# Mus musculus Ajm1 (Apical junction component 1 homolog)

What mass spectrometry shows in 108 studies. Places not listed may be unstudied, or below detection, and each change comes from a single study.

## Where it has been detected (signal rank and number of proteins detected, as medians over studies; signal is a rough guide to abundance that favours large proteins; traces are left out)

• primary neurons  no. 1300 of 9200 (1 study)
• prefrontal cortex  no. 1100 of 5600 (4 studies, 750 to 2000)
• thalamus  no. 1500 of 8800 (1 study)
• dentate gyrus  no. 1300 of 3800 (2 studies, 1200 to 1400)
• cerebral cortex  no. 1600 of 5600 (12 studies, middle half 1400 to 2300)
• cerebellum  no. 1900 of 6000 (7 studies, 1000 to 2800)
• brain  no. 2100 of 6000 (28 studies, middle half 1400 to 2400)
• striatum  no. 2200 of 6100 (6 studies, 1000 to 4100)
• hippocampus  no. 2000 of 4500 (29 studies, middle half 1300 to 2200)
• Purkinje cells  no. 1500 of 2600 (1 study)
• frontal cortex  no. 2300 of 5400 (2 studies, 1600 to 2900)
• cortex  no. 2000 of 4200 (1 study)
• olfactory bulb  no. 2600 of 5200 (2 studies, 1500 to 3800)
• hypothalamus  no. 3200 of 6300 (5 studies, 2600 to 4000)
• kidney  no. 4500 of 11000 (1 study)
• hippocampal neurons  no. 4600 of 8000 (1 study)

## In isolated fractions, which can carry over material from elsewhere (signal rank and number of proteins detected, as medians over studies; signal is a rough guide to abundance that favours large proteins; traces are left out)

• cerebral cortex, synaptoneurosomes  no. 680 of 8600 (1 study)
• cerebral cortex, synaptic fraction  no. 370 of 1700 (1 study)
• brain, membranes  no. 590 of 3900 (3 studies, 500 to 980)
• prefrontal cortex, synaptic membranes  no. 590 of 3100 (1 study)
• hippocampus, synaptic membranes  no. 620 of 2900 (1 study)
• striatum, synaptic membranes  no. 600 of 2400 (1 study)
• brain, synaptoneurosomes  no. 860 of 4300 (1 study)
• hippocampus, FACS-sorted mossy fiber synaptosomes  no. 670 of 2400 (1 study)
• hippocampus, synaptosomes  no. 1100 of 5000 (3 studies, 750 to 1700)
• spinal cord, insoluble fraction  no. 1100 of 3800 (1 study)
• cerebral cortex, synaptosomes  no. 1500 of 6400 (2 studies, 1100 to 1800)

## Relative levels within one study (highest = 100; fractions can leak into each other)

• brain 100, liver 19, kidney 17
• brain 100, liver 34, kidney 28

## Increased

• 4 weeks vs 1 week of age, in brain of C57BL/6J mice: 4.3x (n=9)

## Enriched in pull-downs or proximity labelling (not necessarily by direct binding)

• anti-gephyrin antibody 3B11 pull-down vs control IgG pull-down, in pull-downs with anti-gephyrin or control binders from cortex and hippocampus lysates of adult C57BL/6J mice vs pull-downs with control IgG from cortex and hippocampus lysates of adult C57BL/6J mice: quantified only in 3B11 antibody (n=3, technical repeats)
• anti-gephyrin DARPin-hFc 27G2 pull-down vs control DARPin E3_5-hFc pull-down, in pull-downs with anti-gephyrin or control binders from cortex and hippocampus lysates of adult C57BL/6J mice: quantified only in DARPin 27G2 (n=3, technical repeats)
• PSD95 turboID vs cytosolic turboID, in streptavidin pull-downs of biotinylated proteins from mouse cortical neurons: 2.3x (n=2)
• PSD95 turboID vs no turboID, in streptavidin pull-downs of biotinylated proteins from mouse cortical neurons: 3.3x (n=2)
• PSD-targeted TurboID vs no TurboID, in streptavidin pull-downs from somatosensory cortex of Tlx3-Cre mice (layer 5 IT neurons): 6.8x (n=2)
• PSD-targeted TurboID vs cytoplasmic TurboID, in streptavidin pull-downs from somatosensory cortex of Tlx3-Cre mice (layer 5 IT neurons): 3.3x (n=3)
• PSD-targeted TurboID vs no TurboID, in streptavidin pull-downs from somatosensory cortex of Sim1-Cre mice (layer 5 PT neurons): 5.5x (n=2)
• PSD-targeted TurboID vs cytoplasmic TurboID, in streptavidin pull-downs from somatosensory cortex of Sim1-Cre mice (layer 5 PT neurons): 2.7x (n=3)

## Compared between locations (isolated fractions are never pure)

• isolated brain endothelial cells vs full brain tissue, in Mus musculus: 18x lower (n=4)
• cerebellum vs hippocampus, males, in Mus musculus synaptic membranes: 1.6x lower (n=4)
• dorsal spinal cord vs dorsal root ganglia, in Mus musculus: quantified only in Spinal cord (n=6)
• kidney vs brain, in Mus musculus: 6.1x lower (n=2)
• kidney vs brain, in Mus musculus: 3.7x lower (n=2)
• liver vs brain, in Mus musculus: 5.3x lower (n=2)
• liver vs brain, in Mus musculus: 3x lower (n=2)

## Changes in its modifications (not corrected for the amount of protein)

• S398 phosphorylation (A2AJA9): TrkC D240A;D242A knock-in vs wild type, in cortex of 4-6 week-old mice: 1.7x lower (n=4)
• S448 phosphorylation (A2AJA9): TrkC D240A;D242A knock-in vs wild type, in cortex of 4-6 week-old mice: 1.4x higher (n=4)
• S448 phosphorylation (A2AJA9): high KCl (56 mM, 5 min) vs low KCl (5.6 mM, 5 min), in cultured hippocampal neurons from mouse embryos (DIV21): 1.6x lower (n=4)
• S499 phosphorylation (A2AJA9): pilocarpine-induced status epilepticus vs mock treatment, both 24 h after, diazepam given to both, in hippocampus of adult male C57BL/6N mice: 1.3x lower (n=4)